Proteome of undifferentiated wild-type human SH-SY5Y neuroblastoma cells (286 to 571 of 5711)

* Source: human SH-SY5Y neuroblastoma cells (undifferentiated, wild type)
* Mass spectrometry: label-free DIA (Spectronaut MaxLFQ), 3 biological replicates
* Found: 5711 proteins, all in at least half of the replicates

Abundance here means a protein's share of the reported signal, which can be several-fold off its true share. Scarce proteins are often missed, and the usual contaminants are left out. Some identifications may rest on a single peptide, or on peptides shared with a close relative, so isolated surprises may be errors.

gene_name	protein_name	amount (%)
MCM7	DNA replication licensing factor MCM7	0.057
DBN1	Drebrin	0.057
VARS1	Valine--tRNA ligase	0.057
IPO5	Importin-5	0.056
RAB1B	Ras-related protein Rab-1B	0.056
C1QBP	Complement component 1 Q subcomponent-binding protein, mitochondrial	0.056
RBBP7	Histone-binding protein RBBP7	0.056
MCM3	DNA replication licensing factor MCM3	0.056
RPL15	Large ribosomal subunit protein eL15	0.056
DHX15	ATP-dependent RNA helicase DHX15	0.055
RPL31	Large ribosomal subunit protein eL31	0.055
TPR	Nucleoprotein TPR	0.055
DDB1	DNA damage-binding protein 1	0.055
RPS20	Small ribosomal subunit protein uS10	0.055
NUDC	Nuclear migration protein nudC	0.055
PA2G4	Proliferation-associated protein 2G4	0.055
CS	Citrate synthase, mitochondrial	0.055
IARS1	Isoleucine--tRNA ligase, cytoplasmic	0.055
SUB1	Activated RNA polymerase II transcriptional coactivator p15	0.055
COPA	Coatomer subunit alpha	0.054
SEPTIN2	Septin-2	0.054
EIF3A	Eukaryotic translation initiation factor 3 subunit A	0.054
DARS1	Aspartate--tRNA ligase, cytoplasmic	0.054
TMPO	Lamina-associated polypeptide 2, isoforms beta/gamma	0.054
RPL8	Large ribosomal subunit protein uL2	0.053
FEN1	Flap endonuclease 1	0.053
HNRNPAB	Heterogeneous nuclear ribonucleoprotein A/B	0.052
MACROH2A1	Core histone macro-H2A.1	0.052
SEPTIN7	Septin-7	0.052
PPP2R1A	Serine/threonine-protein phosphatase 2A 65 kDa regulatory subunit A alpha isoform	0.052
SSBP1	Single-stranded DNA-binding protein, mitochondrial	0.051
RPS16	Small ribosomal subunit protein uS9	0.051
HNRNPF	Heterogeneous nuclear ribonucleoprotein F	0.05
PSMD2	26S proteasome non-ATPase regulatory subunit 2	0.05
RPL27A	Large ribosomal subunit protein uL15	0.05
MAP4	Isoform of P27816, Microtubule-associated protein	0.05
RPLP1	Large ribosomal subunit protein P1	0.05
MCM5	DNA replication licensing factor MCM5	0.049
NACA	Nascent polypeptide-associated complex subunit alpha, muscle-specific form	0.049
DDX17	Probable ATP-dependent RNA helicase DDX17	0.049
SEPTIN9	Septin-9	0.048
UBA2	SUMO-activating enzyme subunit 2	0.048
S100A11	Protein S100-A11	0.048
EIF4G1	Eukaryotic translation initiation factor 4 gamma 1	0.048
RPS10-NUDT3	RPS10-NUDT3 readthrough, RPS10-NUDT3 readthrough	0.048
LARS1	Leucine--tRNA ligase, cytoplasmic	0.048
IMMT	Isoform of Q16891, MICOS complex subunit MIC60	0.047
SNRPD2	Small nuclear ribonucleoprotein Sm D2	0.047
CCAR2	Cell cycle and apoptosis regulator protein 2	0.047
SF3B2	Splicing factor 3B subunit 2	0.047
PSMD11	26S proteasome non-ATPase regulatory subunit 11	0.047
PPA1	Inorganic pyrophosphatase	0.046
TUBB2A	Tubulin beta-2A chain	0.046
COX4I1	Cytochrome c oxidase subunit 4 isoform 1, mitochondrial	0.046
RANBP1	Ran-specific GTPase-activating protein	0.046
GSTO1	Glutathione S-transferase omega-1	0.046
PSMC2	26S proteasome regulatory subunit 7	0.046
RPS28	Small ribosomal subunit protein eS28	0.046
VDAC2	Non-selective voltage-gated ion channel VDAC2	0.046
APEX1	DNA repair nuclease/redox regulator APEX1	0.046
FH	Fumarate hydratase, mitochondrial	0.046
RPL22	Large ribosomal subunit protein eL22	0.046
ERP29	Endoplasmic reticulum resident protein 29	0.046
WDR1	WD repeat-containing protein 1	0.045
NAP1L1	Nucleosome assembly protein 1-like 1	0.045
PEBP1	Phosphatidylethanolamine-binding protein 1	0.045
MACROH2A2	Core histone macro-H2A.2	0.045
IDH2	Isocitrate dehydrogenase [NADP], mitochondrial	0.044
MCM4	DNA replication licensing factor MCM4	0.044
TXN	Thioredoxin	0.044
MYL12B/MYL12A	Myosin regulatory light chain 12B	0.044
ACTR3	Actin-related protein 3	0.044
ACTR2	Actin-related protein 2	0.043
EIF4A3	Eukaryotic initiation factor 4A-III	0.043
TALDO1	Transaldolase	0.043
PSMC3	26S proteasome regulatory subunit 6A	0.043
RPS24	Small ribosomal subunit protein eS24	0.043
HADHB	Trifunctional enzyme subunit beta, mitochondrial	0.042
SEPTIN11	Septin-11	0.042
ACOT7	Cytosolic acyl coenzyme A thioester hydrolase	0.042
ERH	Enhancer of rudimentary homolog	0.042
SLC25A13	Electrogenic aspartate/glutamate antiporter SLC25A13, mitochondrial	0.042
SMC3	Structural maintenance of chromosomes protein 3	0.042
ELAVL1	ELAV-like protein 1	0.042
PSMD1	26S proteasome non-ATPase regulatory subunit 1	0.042
MTPN	Myotrophin	0.041
XPO1	Exportin-1	0.041
PRPF19	Pre-mRNA-processing factor 19	0.041
PTMS	Parathymosin	0.041
CTNNA1	Catenin alpha-1	0.04
RPL23	Large ribosomal subunit protein uL14	0.04
UBE2V2	Ubiquitin-conjugating enzyme E2 variant 2	0.04
PSMC5	26S proteasome regulatory subunit 8	0.04
CHD4	Chromodomain-helicase-DNA-binding protein 4	0.04
CAPZB	F-actin-capping protein subunit beta	0.04
QARS1	Glutamine--tRNA ligase	0.04
LRRC59	Leucine-rich repeat-containing protein 59	0.04
CDC37	Hsp90 co-chaperone Cdc37	0.04
HNRNPA0	Heterogeneous nuclear ribonucleoprotein A0	0.04
SRP14	Signal recognition particle 14 kDa protein	0.04
HARS1	Histidine--tRNA ligase, cytoplasmic	0.039
HNRNPH3	Heterogeneous nuclear ribonucleoprotein H3	0.039
NARS1	Asparagine--tRNA ligase, cytoplasmic	0.039
AHSA1	Activator of 90 kDa heat shock protein ATPase homolog 1	0.039
FKBP1A	Peptidyl-prolyl cis-trans isomerase FKBP1A	0.039
RPN2	Dolichyl-diphosphooligosaccharide--protein glycosyltransferase subunit 2	0.039
SRSF7	Serine/arginine-rich splicing factor 7	0.039
DDX1	ATP-dependent RNA helicase DDX1	0.038
GLO1	Lactoylglutathione lyase	0.038
CALD1	Caldesmon	0.038
CTSD	Cathepsin D	0.038
RCC2	Protein RCC2	0.038
CKAP4	Cytoskeleton-associated protein 4	0.038
KIF5B	Kinesin-1 heavy chain	0.037
EIF3L	Eukaryotic translation initiation factor 3 subunit L	0.037
LMNB2	Lamin-B2	0.037
YARS1	Tyrosine--tRNA ligase, cytoplasmic	0.037
NAP1L4	Nucleosome assembly protein 1-like 4	0.037
ARPC2	Actin-related protein 2/3 complex subunit 2	0.037
SMC1A	Structural maintenance of chromosomes protein 1A	0.036
DLD	Dihydrolipoyl dehydrogenase, mitochondrial	0.036
RPS26	Small ribosomal subunit protein eS26	0.036
PSMD13	26S proteasome non-ATPase regulatory subunit 13	0.036
H2AC4/H2AC11/H2AC7/…	Histone H2A type 1-B/E	0.036
MCM2	DNA replication licensing factor MCM2	0.036
COPB1	Coatomer subunit beta	0.036
RPL14	Large ribosomal subunit protein eL14	0.036
SMARCC1	SWI/SNF complex subunit SMARCC1	0.036
TARS1	Threonine--tRNA ligase 1, cytoplasmic	0.035
SUMO3	Small ubiquitin-related modifier 3	0.035
ADAR	Double-stranded RNA-specific adenosine deaminase	0.035
KTN1	Kinectin	0.035
ALDH2	Aldehyde dehydrogenase, mitochondrial	0.035
ACAT1	Acetyl-CoA acetyltransferase, mitochondrial	0.035
CBX3	Chromobox protein homolog 3	0.035
KARS1	Lysine--tRNA ligase	0.035
EIF4H	Eukaryotic translation initiation factor 4H	0.035
DCTN2	Dynactin subunit 2	0.034
U2AF2	Splicing factor U2AF 65 kDa subunit	0.034
CLIC1	Chloride intracellular channel protein 1	0.034
PDCD6IP	Programmed cell death 6-interacting protein	0.034
MYO1B	Unconventional myosin-Ib	0.034
NME1	Nucleoside diphosphate kinase A	0.034
EIF3B	Eukaryotic translation initiation factor 3 subunit B	0.034
RPL38	Large ribosomal subunit protein eL38	0.033
NCAM1	Neural cell adhesion molecule 1	0.033
RAD23B	UV excision repair protein RAD23 homolog B	0.033
TPT1	Translationally-controlled tumor protein	0.033
PCBP1	Poly(rC)-binding protein 1	0.033
RAB5C	Ras-related protein Rab-5C	0.033
IARS2	Isoleucine--tRNA ligase, mitochondrial	0.033
HDLBP	Vigilin	0.033
AARS1	Alanine--tRNA ligase, cytoplasmic	0.033
PSIP1	PC4 and SFRS1-interacting protein	0.033
FERMT2	Fermitin family homolog 2	0.032
ACADVL	Very long-chain specific acyl-CoA dehydrogenase, mitochondrial	0.032
SAE1	SUMO-activating enzyme subunit 1	0.032
GNB1	Guanine nucleotide-binding protein G(I)/G(S)/G(T) subunit beta-1	0.032
GARS1	Glycine--tRNA ligase	0.032
ACO2	Aconitate hydratase, mitochondrial	0.032
ALYREF	Isoform of Q86V81, THO complex subunit 4	0.032
CAD	Multifunctional protein CAD	0.032
CDK1	Cyclin-dependent kinase 1	0.032
EIF3CL/EIF3C	Eukaryotic translation initiation factor 3 subunit C-like protein	0.032
RBBP4	Histone-binding protein RBBP4	0.032
LRRC47	Leucine-rich repeat-containing protein 47	0.032
SF3A1	Splicing factor 3A subunit 1	0.032
RPA1	Replication protein A 70 kDa DNA-binding subunit	0.031
TOP1	DNA topoisomerase 1	0.031
SMARCA5	SWI/SNF-related matrix-associated actin-dependent regulator of chromatin subfamily A member 5	0.031
SRI	Sorcin	0.031
CNDP2	Cytosolic non-specific dipeptidase	0.031
HSD17B4	Peroxisomal multifunctional enzyme type 2	0.031
PSMC6	26S proteasome regulatory subunit 10B	0.03
RPL9	Large ribosomal subunit protein uL6	0.03
OLA1	Obg-like ATPase 1	0.03
PPM1G	Protein phosphatase 1G	0.03
PDAP1	28 kDa heat- and acid-stable phosphoprotein	0.03
NUP93	Nuclear pore complex protein Nup93	0.03
USP14	Ubiquitin carboxyl-terminal hydrolase 14	0.03
EIF2S1	Eukaryotic translation initiation factor 2 subunit 1	0.03
ACTR1A	Alpha-centractin	0.03
NEDD8-MDP1	NEDD8-MDP1 readthrough, NEDD8-MDP1 readthrough	0.03
TRA2B	Transformer-2 protein homolog beta	0.03
SHMT2	Serine hydroxymethyltransferase, mitochondrial	0.03
RDX	Radixin	0.029
RBM8A	RNA-binding protein 8A	0.029
IPO7	Importin-7	0.029
ATP5PO	ATP synthase peripheral stalk subunit OSCP, mitochondrial	0.029
SRSF4	Serine/arginine-rich splicing factor 4	0.029
MAGOH/MAGOHB	Protein mago nashi homolog	0.029
SMARCA4	SWI/SNF-related matrix-associated actin-dependent regulator of chromatin subfamily A member 4	0.029
RPL19	Large ribosomal subunit protein eL19	0.029
RTCB	RNA-splicing ligase RtcB homolog	0.029
RALY	RNA-binding protein Raly	0.029
STRAP	Serine-threonine kinase receptor-associated protein	0.029
GMPS	GMP synthase [glutamine-hydrolyzing]	0.029
SNRPB/SNRPN	Small nuclear ribonucleoprotein-associated proteins B and B'	0.029
ALCAM	CD166 antigen	0.029
LONP1	Isoform of P36776, Lon protease homolog, mitochondrial	0.029
DNAJA1	DnaJ homolog subfamily A member 1	0.028
LASP1	LIM and SH3 domain protein 1	0.028
PAK2	Serine/threonine-protein kinase PAK 2	0.028
PSME2	Proteasome activator complex subunit 2	0.028
TOMM70	Mitochondrial import receptor subunit TOM70	0.028
TCOF1	Treacle protein	0.028
BLVRA	Biliverdin reductase A	0.028
PSMD3	26S proteasome non-ATPase regulatory subunit 3	0.028
EIF3G	Eukaryotic translation initiation factor 3 subunit G	0.028
IPO9	Importin-9	0.028
PGM1	Phosphoglucomutase-1	0.028
ACAA2	3-ketoacyl-CoA thiolase, mitochondrial	0.028
CTTN	Src substrate cortactin	0.028
RPL28	Large ribosomal subunit protein eL28	0.028
ITGB1	Integrin beta-1	0.028
MARS1	Methionine--tRNA ligase, cytoplasmic	0.028
SMC2	Structural maintenance of chromosomes protein 2	0.028
IMPDH2	Inosine-5'-monophosphate dehydrogenase 2	0.028
TBCA	Tubulin-specific chaperone A	0.028
RTN4	Reticulon-4	0.028
UGGT1	UDP-glucose:glycoprotein glucosyltransferase 1	0.028
GDI1	Rab GDP dissociation inhibitor alpha	0.027
RPS21	Small ribosomal subunit protein eS21	0.027
CIRBP	Cold-inducible RNA-binding protein	0.027
PPP1CA	Serine/threonine-protein phosphatase PP1-alpha catalytic subunit	0.027
AIFM1	Apoptosis-inducing factor 1, mitochondrial	0.027
RPS15	Small ribosomal subunit protein uS19	0.027
EZR	Ezrin	0.027
APRT	Adenine phosphoribosyltransferase	0.027
PFAS	Phosphoribosylformylglycinamidine synthase	0.027
MT-CO2	Cytochrome c oxidase subunit 2	0.027
SYNE2	Nesprin-2	0.027
CAPRIN1	Caprin-1	0.027
PSMC1	26S proteasome regulatory subunit 4	0.027
RPL35A	Large ribosomal subunit protein eL33	0.027
THRAP3	Thyroid hormone receptor-associated protein 3	0.027
DDAH2	Putative hydrolase DDAH2	0.027
CKAP5	Cytoskeleton-associated protein 5	0.027
DNM1L	Dynamin-1-like protein	0.026
TP53I3	Quinone oxidoreductase PIG3	0.026
VAT1	Synaptic vesicle membrane protein VAT-1 homolog	0.026
TNPO1	Transportin-1	0.026
LETM1	Mitochondrial proton/calcium exchanger protein	0.026
ALDH9A1	4-trimethylaminobutyraldehyde dehydrogenase	0.026
API5	Apoptosis inhibitor 5	0.026
BZW2	eIF5-mimic protein 1	0.026
PUF60	Poly(U)-binding-splicing factor PUF60	0.026
IDH1	Isocitrate dehydrogenase [NADP] cytoplasmic	0.026
PYGB	Glycogen phosphorylase, brain form	0.026
COX5B	Cytochrome c oxidase subunit 5B, mitochondrial	0.026
NOP58	Nucleolar protein 58	0.026
UBE2I	SUMO-conjugating enzyme UBC9	0.026
VPS35	Vacuolar protein sorting-associated protein 35	0.026
ATXN10	Ataxin-10	0.026
ST13	Hsc70-interacting protein	0.025
MAT2A	S-adenosylmethionine synthase isoform type-2	0.025
PFKP	ATP-dependent 6-phosphofructokinase, platelet type	0.025
UGDH	UDP-glucose 6-dehydrogenase	0.025
TXNDC5	Thioredoxin domain-containing protein 5	0.025
ACADM	Medium-chain specific acyl-CoA dehydrogenase, mitochondrial	0.025
HNRNPUL2	Heterogeneous nuclear ribonucleoprotein U-like protein 2	0.025
PSMA7	Proteasome subunit alpha type-7	0.025
RPS12	Small ribosomal subunit protein eS12	0.025
RANBP2	E3 SUMO-protein ligase RanBP2	0.025
ARPC4	Actin-related protein 2/3 complex subunit 4	0.025
KPNA2	Importin subunit alpha-1	0.025
HADH	Hydroxyacyl-coenzyme A dehydrogenase, mitochondrial	0.025
PFKM	ATP-dependent 6-phosphofructokinase, muscle type	0.025
HMGB3	High mobility group protein B3	0.025
ALDH18A1	Delta-1-pyrroline-5-carboxylate synthase	0.025
SYNPO2	Synaptopodin-2	0.025
RPS17	Small ribosomal subunit protein eS17	0.025
CDC42	Cell division control protein 42 homolog	0.025
SNRNP70	U1 small nuclear ribonucleoprotein 70 kDa	0.025
ECH1	Delta(3,5)-Delta(2,4)-dienoyl-CoA isomerase, mitochondrial	0.024
NSF	Vesicle-fusing ATPase	0.024
IGF2BP3	Insulin-like growth factor 2 mRNA-binding protein 3	0.024
EIF3E	Eukaryotic translation initiation factor 3 subunit E	0.024
RPL24	Large ribosomal subunit protein eL24	0.024
AP1B1	AP-1 complex subunit beta-1	0.024
MSH2	DNA mismatch repair protein Msh2	0.024
ADH5	Alcohol dehydrogenase class-3	0.024
SRRT	Serrate RNA effector molecule homolog	0.024
NOP56	Nucleolar protein 56	0.024
BCLAF1	Bcl-2-associated transcription factor 1	0.024
RAP1B	Ras-related protein Rap-1b	0.023